== Gp2 (Pancreatic secretory granule membrane major glycoprotein GP2) in Mus musculus [Q9D733] ==

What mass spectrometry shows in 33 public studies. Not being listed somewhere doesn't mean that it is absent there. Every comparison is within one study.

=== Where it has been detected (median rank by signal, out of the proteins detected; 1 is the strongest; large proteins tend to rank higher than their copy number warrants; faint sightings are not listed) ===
- cecal contents (microbial community with Mus musculus)  no. 24 of 1800 (1 study)
- feces (microbial community with Mus musculus)  no. 33 of 310 (3 studies, 10 to 67)
- feces (Mus musculus with microbial community)  no. 25 of 170 (1 study)
- saliva  no. 160 of 2700 (1 study)
- feces  no. 110 of 990 (1 study)
- oral lavage  no. 71 of 200 (1 study)
- pancreas  no. 610 of 2700 (5 studies, 100 to 660)
- urine  no. 480 of 1100 (2 studies, 76 to 880)
- tear fluid  no. 540 of 1300 (2 studies, 450 to 640)
- jejunum  no. 1900 of 5400 (3 studies, 710 to 6000)
- cecum  no. 1700 of 4200 (1 study)
- intestine  no. 2600 of 6000 (4 studies, 700 to 4300)
- small intestine  no. 3100 of 6900 (1 study)
- pancreatic islets  no. 3900 of 5900 (5 studies, 1600 to 4600)
- thymus  no. 4900 of 7900 (2 studies, 4700 to 5200)

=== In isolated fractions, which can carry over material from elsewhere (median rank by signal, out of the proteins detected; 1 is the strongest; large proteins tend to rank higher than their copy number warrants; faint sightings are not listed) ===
- feces, extracellular proteins (Mus musculus with microbial community)  no. 23 of 370 (1 study)

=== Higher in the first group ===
- faeces of mice; high-fat diet vs control diet: 2x (n=9)
- tear fluid of C57BL/6 mice; female vs male, in aged mice: 2.2x (n=9)

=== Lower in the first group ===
- faeces of mice; 2'-fucosyllactose supplementation vs none, both on a high-fat diet: 2x (n=9)
- pilocarpine-stimulated saliva of 8-week-old female C57BL/6J mice; Pou2f3 knockout vs wild type, females: 7.2x (n=8)

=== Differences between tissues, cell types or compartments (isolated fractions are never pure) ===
- Mus musculus; cTECs vs mTECs: 2.4x lower (n=3)